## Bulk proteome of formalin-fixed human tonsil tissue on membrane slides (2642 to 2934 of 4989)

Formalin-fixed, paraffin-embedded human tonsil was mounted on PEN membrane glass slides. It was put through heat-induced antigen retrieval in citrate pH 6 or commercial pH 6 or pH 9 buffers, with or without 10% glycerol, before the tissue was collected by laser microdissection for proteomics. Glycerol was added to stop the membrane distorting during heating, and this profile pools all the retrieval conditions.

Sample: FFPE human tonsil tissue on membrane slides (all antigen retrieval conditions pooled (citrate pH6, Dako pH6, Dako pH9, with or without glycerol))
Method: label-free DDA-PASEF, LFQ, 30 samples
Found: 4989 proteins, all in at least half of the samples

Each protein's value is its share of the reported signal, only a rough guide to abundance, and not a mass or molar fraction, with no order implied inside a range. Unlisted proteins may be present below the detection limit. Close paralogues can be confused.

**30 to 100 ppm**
gene,description
ABCF3,ATP-binding cassette sub-family F member 3
ABLIM1,Actin-binding LIM protein 1
ACOX1,Peroxisomal acyl-coenzyme A oxidase 1
ACSL4,Long-chain-fatty-acid--CoA ligase 4
ACTR1B,Beta-centractin
ADGRE5,Adhesion G protein-coupled receptor E5
ADIRF,Adipogenesis regulatory factor
AGA,N(4)-(beta-N-acetylglucosaminyl)-L-asparaginase
AGK,"Acylglycerol kinase, mitochondrial"
AGO2,Protein argonaute-2
AKR1C3,Aldo-keto reductase family 1 member C3
ALDH4A1,"Delta-1-pyrroline-5-carboxylate dehydrogenase, mitochondrial"
AMPD3,AMP deaminase 3
ANKHD1,Ankyrin repeat and KH domain-containing protein 1
ANPEP,Aminopeptidase N
APOBR,Apolipoprotein B receptor
ARFGAP1,ADP-ribosylation factor GTPase-activating protein 1
ARFGAP2,ADP-ribosylation factor GTPase-activating protein 2
ARHGEF18,Rho guanine nucleotide exchange factor 18
ARID1B,AT-rich interactive domain-containing protein 1B
ASMTL,Probable bifunctional dTTP/UTP pyrophosphatase/methyltransferase protein
ATM,Serine-protein kinase ATM
ATOX1,Copper transport protein ATOX1
BAG2,BAG family molecular chaperone regulator 2
BCKDHA,"2-oxoisovalerate dehydrogenase subunit alpha, mitochondrial"
BCL2L13,Bcl-2-like protein 13
BDH2,Dehydrogenase/reductase SDR family member 6
BFSP1,Filensin
BLNK,B-cell linker protein
BPI,Bactericidal permeability-increasing protein
BST2,Bone marrow stromal antigen 2
BTF3L4,Transcription factor BTF3 homolog 4
BYSL,Bystin
C11orf54,Ester hydrolase C11orf54
C11orf98,Uncharacterized protein C11orf98
C6,Complement component C6
CASP8,Caspase-8
CBX1,Chromobox protein homolog 1
CD40,Tumor necrosis factor receptor superfamily member 5
CDC73,Parafibromin
CDK11B,Cyclin-dependent kinase 11B
CDKN1B,Cyclin-dependent kinase inhibitor 1B
CHCHD2/CHCHD2P9,Coiled-coil-helix-coiled-coil-helix domain-containing protein 2
CHORDC1,Cysteine and histidine-rich domain-containing protein 1
CLTCL1,Clathrin heavy chain 2
CNOT2,CCR4-NOT transcription complex subunit 2
COL17A1,Collagen alpha-1(XVII) chain
COL5A1,Collagen alpha-1(V) chain
CPSF3,Cleavage and polyadenylation specificity factor subunit 3
CPVL,Probable serine carboxypeptidase CPVL
CSNK2A2,Casein kinase II subunit alpha'
CST3,Cystatin-C
CSTF3,Cleavage stimulation factor subunit 3
CTPS1,CTP synthase 1
CTSL,Procathepsin L
CUL5,Cullin-5
CWF19L1,CWF19-like protein 1
CYBRD1,Plasma membrane ascorbate-dependent reductase CYBRD1
DAD1,Dolichyl-diphosphooligosaccharide--protein glycosyltransferase subunit DAD1
DCXR,L-xylulose reductase
DDX20,Probable ATP-dependent RNA helicase DDX20
DHRS7,Dehydrogenase/reductase SDR family member 7
DIP2B,Disco-interacting protein 2 homolog B
DNAJB6,DnaJ homolog subfamily B member 6
DNAJC10,DnaJ homolog subfamily C member 10
DPM1,Dolichol-phosphate mannosyltransferase subunit 1
DPYD,Dihydropyrimidine dehydrogenase [NADP(+)]
DSG1,Desmoglein-1
DTD1,D-aminoacyl-tRNA deacylase 1
DYNC1LI2,Cytoplasmic dynein 1 light intermediate chain 2
ECPAS,Proteasome adapter and scaffold protein ECM29
EFEMP2,EGF-containing fibulin-like extracellular matrix protein 2
EIF2B4,Translation initiation factor eIF2B subunit delta
EIF2D,Eukaryotic translation initiation factor 2D
ELAC2,Zinc phosphodiesterase ELAC protein 2
ELMO2,Engulfment and cell motility protein 2
EMC1,ER membrane protein complex subunit 1
EMC2,ER membrane protein complex subunit 2
EPX,Eosinophil peroxidase
ERI3,ERI1 exoribonuclease 3
ERLIN1,Erlin-1
ESYT2,Extended synaptotagmin-2
EXOC4,Exocyst complex component 4
EXOC8,Exocyst complex component 8
FAF1,FAS-associated factor 1
FDFT1,Squalene synthase
FKBP8,Peptidyl-prolyl cis-trans isomerase FKBP8
FLYWCH2,FLYWCH family member 2
FMNL2,Formin-like protein 2
FNTB,Protein farnesyltransferase subunit beta
FTO,Alpha-ketoglutarate-dependent dioxygenase FTO
GADD45GIP1,Large ribosomal subunit protein mL64
GALM,Galactose mutarotase
GALNT1,Polypeptide N-acetylgalactosaminyltransferase 1
GATAD2B,Transcriptional repressor p66-beta
GBA1,Lysosomal acid glucosylceramidase
GLRX5,"Glutaredoxin-related protein 5, mitochondrial"
GMDS,"GDP-mannose 4,6 dehydratase"
GMFB,Glia maturation factor beta
GOSR2,Golgi SNAP receptor complex member 2
GPM6A,Neuronal membrane glycoprotein M6-a
GRIPAP1,GRIP1-associated protein 1
GRSF1,G-rich sequence factor 1
GSTT2B/GSTT2,Glutathione S-transferase theta-2B
GUSB,Beta-glucuronidase
HDHD5,Haloacid dehalogenase-like hydrolase domain-containing 5
HEATR1,HEAT repeat-containing protein 1
HEBP2,Heme-binding protein 2
HGH1,Protein HGH1 homolog
HLA-DMB,"HLA class II histocompatibility antigen, DM beta chain"
HLA-F,"HLA class I histocompatibility antigen, alpha chain F"
HOOK3,Protein Hook homolog 3
HTT,Huntingtin
HZGJ,Dynein axonemal assembly factor 10
IDE,Insulin-degrading enzyme
IFITM3,Interferon-induced transmembrane protein 3
IGHV3-23/IGHV3-30,Immunoglobulin heavy variable 3-23
INTS7,Integrator complex subunit 7
IQSEC1,IQ motif and SEC7 domain-containing protein 1
IRF2BP2,Interferon regulatory factor 2-binding protein 2
IRF9,Interferon regulatory factor 9
ISOC2,Isochorismatase domain-containing protein 2
ISYNA1,Inositol-3-phosphate synthase 1
ITGB4,Integrin beta-4
ITIH5,Inter-alpha-trypsin inhibitor heavy chain H5
IVD,"Isovaleryl-CoA dehydrogenase, mitochondrial"
JAGN1,Protein jagunal homolog 1
KAT8,Histone acetyltransferase KAT8
KIAA1217,Sickle tail protein homolog
KPNA1,Importin subunit alpha-5
LAMA4,Laminin subunit alpha-4
LAMC2,Laminin subunit gamma-2
LANCL2,LanC-like protein 2
LARP7,La-related protein 7
LAS1L,Ribosomal biogenesis protein LAS1L
LAT2,Linker for activation of T-cells family member 2
LBH,Protein LBH
LIG1,DNA ligase 1
LIMS1,LIM and senescent cell antigen-like-containing domain protein 1
LPCAT1,Lysophosphatidylcholine acyltransferase 1
MAD1L1,Mitotic spindle assembly checkpoint protein MAD1
MAN2B1,Lysosomal alpha-mannosidase
MARK2,Serine/threonine-protein kinase MARK2
MBD4,Methyl-CpG-binding domain protein 4
MED23,Mediator of RNA polymerase II transcription subunit 23
METAP1,Methionine aminopeptidase 1
MFAP1,Microfibrillar-associated protein 1
MFN2,Mitofusin-2
MGA,MAX gene-associated protein
MGMT,Methylated-DNA--protein-cysteine methyltransferase
MRPL1,Large ribosomal subunit protein uL1m
MRPL11,Large ribosomal subunit protein uL11m
MRPL19,Large ribosomal subunit protein bL19m
MRPL2,Large ribosomal subunit protein uL2m
MRPL23,Large ribosomal subunit protein uL23m
MRPL37,Large ribosomal subunit protein mL37
MRPL44,Large ribosomal subunit protein mL44
MRPL49,Large ribosomal subunit protein mL49
MRPS22,Small ribosomal subunit protein mS22
MRPS27,Small ribosomal subunit protein mS27
MT-CO3,Cytochrome c oxidase subunit 3
MTM1,Myotubularin
MTSS1,Protein MTSS 1
MYDGF,Myeloid-derived growth factor
MYO5A,Unconventional myosin-Va
MYO5B,Unconventional myosin-Vb
NCAPG,Condensin complex subunit 3
NDRG3,Protein NDRG3
NDUFB3,NADH dehydrogenase [ubiquinone] 1 beta subcomplex subunit 3
NDUFB8,"NADH dehydrogenase [ubiquinone] 1 beta subcomplex subunit 8, mitochondrial"
NELFCD,Negative elongation factor C/D
NFASC,Neurofascin
NOMO1,BOS complex subunit NOMO1
NR3C1,Glucocorticoid receptor
NSDHL,"Sterol-4-alpha-carboxylate 3-dehydrogenase, decarboxylating"
NT5C2,Cytosolic purine 5'-nucleotidase
NT5E,5'-nucleotidase
NUDT19,Acyl-coenzyme A diphosphatase NUDT19
NUP85,Nuclear pore complex protein Nup85
OLFML3,Olfactomedin-like protein 3
OPTN,Optineurin
OTULIN,Ubiquitin thioesterase otulin
PALM,Paralemmin-1
PANK4,4'-phosphopantetheine phosphatase
PAPSS1,Bifunctional 3'-phosphoadenosine 5'-phosphosulfate synthase 1
PARN,Poly(A)-specific ribonuclease PARN
PARP14,Protein mono-ADP-ribosyltransferase PARP14
PAWR,PRKC apoptosis WT1 regulator protein
PCBD1,Pterin-4-alpha-carbinolamine dehydratase
PCM1,Pericentriolar material 1 protein
PHF5A,PHD finger-like domain-containing protein 5A
PHYHD1,Phytanoyl-CoA dioxygenase domain-containing protein 1
PHYKPL,5-phosphohydroxy-L-lysine phospho-lyase
PIP4K2C,Phosphatidylinositol 5-phosphate 4-kinase type-2 gamma
PLCB3,"1-phosphatidylinositol 4,5-bisphosphate phosphodiesterase beta-3"
PLEKHF2,Pleckstrin homology domain-containing family F member 2
POGZ,Pogo transposable element with ZNF domain
POLD1,DNA polymerase delta catalytic subunit
POLD2,DNA polymerase delta subunit 2
PPIL1,Peptidyl-prolyl cis-trans isomerase-like 1
PPM1F,Protein phosphatase 1F
PPP1R11,E3 ubiquitin-protein ligase PPP1R11
PPP1R12C,Protein phosphatase 1 regulatory subunit 12C
PPP6R3,Serine/threonine-protein phosphatase 6 regulatory subunit 3
PRRC2A,Protein PRRC2A
PSMG2,Proteasome assembly chaperone 2
PTK2,Focal adhesion kinase 1
PTP4A2/PTP4A1,Protein tyrosine phosphatase type IVA 2
PTRH2,"Peptidyl-tRNA hydrolase 2, mitochondrial"
PWP1,Periodic tryptophan protein 1 homolog
RAB22A,Ras-related protein Rab-22A
RABEP2,Rab GTPase-binding effector protein 2
RABGAP1L,Rab GTPase-activating protein 1-like
RALGPS2,Ras-specific guanine nucleotide-releasing factor RalGPS2
RAP2B,Ras-related protein Rap-2b
RASA2,Ras GTPase-activating protein 2
RBBP9,Serine hydrolase RBBP9
RBM27,RNA-binding protein 27
RDH11,Retinol dehydrogenase 11
RELB,Transcription factor RelB
RFC3,Replication factor C subunit 3
RMDN1,Regulator of microtubule dynamics protein 1
RNASET2,Ribonuclease T2
RPF2,Ribosome production factor 2 homolog
RPS6KA1,Ribosomal protein S6 kinase alpha-1
RRP1B,Ribosomal RNA processing protein 1 homolog B
RRS1,Ribosome biogenesis regulatory protein homolog
RSU1,Ras suppressor protein 1
SCIN,Scinderin
SCO1,"Protein SCO1 homolog, mitochondrial"
SDF2L1,Stromal cell-derived factor 2-like protein 1
SEC11A,Signal peptidase complex catalytic subunit SEC11A
SEC61A1,Protein transport protein Sec61 subunit alpha isoform 1
SELENOF,Selenoprotein F
SEPTIN10,Septin-10
SETD3,Actin-histidine N-methyltransferase
SETX,Probable helicase senataxin
SH2D1A,SH2 domain-containing protein 1A
SHOC2,Leucine-rich repeat protein SHOC-2
SLC9A9,Sodium/hydrogen exchanger 9
SMC2,Structural maintenance of chromosomes protein 2
SNX12,Sorting nexin-12
SPAG9,C-Jun-amino-terminal kinase-interacting protein 4
SPECC1,Cytospin-B
SPPL2A,Signal peptide peptidase-like 2A
SPTBN2,"Spectrin beta chain, non-erythrocytic 2"
SPTLC2,Serine palmitoyltransferase 2
SREK1,Splicing regulatory glutamine/lysine-rich protein 1
SRPK1,SRSF protein kinase 1
SRPK2,SRSF protein kinase 2
SRSF4,Serine/arginine-rich splicing factor 4
STAG1,Cohesin subunit SA-1
STAM,Signal transducing adapter molecule 1
STK38,Serine/threonine-protein kinase 38
STX5,Syntaxin-5
SUPV3L1,"ATP-dependent RNA helicase SUPV3L1, mitochondrial"
SYMPK,Symplekin
TACO1,Translational activator of cytochrome c oxidase 1
TBC1D17,TBC1 domain family member 17
TBK1,Serine/threonine-protein kinase TBK1
THBS1,Thrombospondin-1
TINAGL1,Tubulointerstitial nephritis antigen-like
TJP1,Tight junction protein 1
TNS1,Tensin-1
TOMM34,Mitochondrial import receptor subunit TOM34
TRAPPC5,Trafficking protein particle complex subunit 5
TRIP12,E3 ubiquitin-protein ligase TRIP12
TRNT1,"CCA tRNA nucleotidyltransferase 1, mitochondrial"
TUBG2/TUBG1,Tubulin gamma-2 chain
TXN2,"Thioredoxin, mitochondrial"
TYK2,Non-receptor tyrosine-protein kinase TYK2
TYMS,Thymidylate synthase
UBA5,Ubiquitin-like modifier-activating enzyme 5
UBE2J1,Ubiquitin-conjugating enzyme E2 J1
UBE2Z,Ubiquitin-conjugating enzyme E2 Z
UBR4,E3 ubiquitin-protein ligase UBR4
UBXN7,UBX domain-containing protein 7
UNC93B1,Protein unc-93 homolog B1
UPF2,Regulator of nonsense transcripts 2
UTP18,U3 small nucleolar RNA-associated protein 18 homolog
VAV2,Guanine nucleotide exchange factor VAV2
VCPIP1,Deubiquitinating protein VCPIP1
VPS4A,Vacuolar protein sorting-associated protein 4A
VWF,von Willebrand factor
WAPL,Wings apart-like protein homolog
WDR44,WD repeat-containing protein 44
XPA,DNA repair protein complementing XP-A cells
YKT6,Synaptobrevin homolog YKT6
YTHDF3,YTH domain-containing family protein 3
ZC3H11A,Zinc finger CCCH domain-containing protein 11A
ZFYVE16,Zinc finger FYVE domain-containing protein 16
ZMPSTE24,CAAX prenyl protease 1 homolog
ZRANB2,Zinc finger Ran-binding domain-containing protein 2